== One cut domain family member 2 (ONECUT2), Homo sapiens ==

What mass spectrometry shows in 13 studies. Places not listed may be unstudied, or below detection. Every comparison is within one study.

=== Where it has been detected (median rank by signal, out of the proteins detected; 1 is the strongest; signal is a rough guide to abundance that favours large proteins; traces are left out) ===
iPSC-derived dopaminergic neurons [rank 4200 of 8800 (1 study)]
pancreas [rank 4000 of 6200 (1 study)]
HepG2 cells [rank 5900 of 9000 (2 studies, 5600 to 6200)]

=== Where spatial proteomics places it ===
nucleus [iNeurons]

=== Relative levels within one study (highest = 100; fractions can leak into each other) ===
HCC1419 cells 100, SUM149PT cells 100, CAL-51 cells 44, MCF7 cells 42, down to HCC38 cells 20

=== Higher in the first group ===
day 4 vs day 0 of neuronal differentiation, in H9 human embryonic stem cells differentiating into induced neurons by NGN2 induction: 1.9× (n=2)
day 6 vs day 0 of neuronal differentiation, in H9 human embryonic stem cells differentiating into induced neurons by NGN2 induction: 3.4× (n=2)
day 8 vs day 0 of neuronal differentiation, in H9 human embryonic stem cells differentiating into induced neurons by NGN2 induction: 5× (n=2)
day 10 vs day 0 of neuronal differentiation, in H9 human embryonic stem cells differentiating into induced neurons by NGN2 induction: 5.7× (n=2)
day 12 vs day 0 of neuronal differentiation, in H9 human embryonic stem cells differentiating into induced neurons by NGN2 induction: 9.3× (n=2)
day 7 of neuronal induction vs undifferentiated iPSCs, in human iPSC-derived cells carrying doxycycline-inducible NGN2, cultured feeder-free: quantified only in Day 7 neurons (n=3)
day 14 of neuronal induction vs undifferentiated iPSCs, in human iPSC-derived cells carrying doxycycline-inducible NGN2, cultured feeder-free: quantified only in Day 14 neurons (n=3)
day 5 vs day 0 of doxycycline-induced NGN3 differentiation, in human NGN3-inducible iPSC-derived neurons (NGN3m line) differentiated in culture: quantified only in Day 5 (n=3)
day 5 vs day 3 of doxycycline-induced NGN3 differentiation, in human NGN3-inducible iPSC-derived neurons (NGN3m line) differentiated in culture: quantified only in Day 5 (n=3)
day 15 of differentiation vs day 0, wild type, in human LUHMES cells differentiated towards neurons in culture: quantified only in WT day 15 (n=3)
ONECUT2 induction with doxycycline vs uninduced, in human NCI-H510 small cell lung cancer cells with doxycycline-inducible ONECUT2: 8× (n=4)
day 59 duct-like organoids vs day 13 pancreatic progenitors, in pancreatic cells differentiated in vitro from human embryonic stem cell line HUES8: 1.9× (n=3)

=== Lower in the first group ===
ATG12 knockout vs wild type, in human H9 embryonic stem cell-derived induced neurons at day 20 of differentiation: 1.5× (n=4)
IFN-γ (24 h) vs no IFN-γ, both with PTP4A1 siRNA, in human NCI-H1944 lung adenocarcinoma cells: 1.3× (n=3)